chymotrypsin (ctrb.3), Danio rerio

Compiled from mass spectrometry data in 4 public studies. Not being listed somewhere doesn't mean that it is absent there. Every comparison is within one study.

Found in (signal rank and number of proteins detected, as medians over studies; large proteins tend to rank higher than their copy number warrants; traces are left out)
  gastrointestinal tract	no. 150 of 1700 (1 study)
  liver	no. 250 of 700 (1 study)
  testis	no. 510 of 1100 (1 study)
  sperm	no. 2900 of 4700 (1 study)

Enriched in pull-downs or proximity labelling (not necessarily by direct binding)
  AHA-labeled (4 mM, 48 h) vs unlabeled control [BONCAT (DBCO-agarose click) pull-downs from whole zebrafish larvae]: 23x (n=3)